== PDEdelta (cGMP-specific 3',5'-cyclic phosphodiesterase delta) in Plasmodium falciparum ==

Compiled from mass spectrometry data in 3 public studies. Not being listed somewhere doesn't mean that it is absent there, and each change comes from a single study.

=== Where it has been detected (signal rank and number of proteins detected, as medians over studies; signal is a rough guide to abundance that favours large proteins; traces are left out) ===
stage V gametocytes  #980 of 2300 (1 study)
ookinetes  #930 of 1400 (1 study)
gametocytes  #2500 of 4700 (1 study)
cultured cells  #2600 of 4100 (1 study)

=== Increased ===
Plasmodium falciparum IGP2 gametocytes in cultured human red blood cells | DPL deletion vs wild type, day 6 | 1.6-fold (n=4)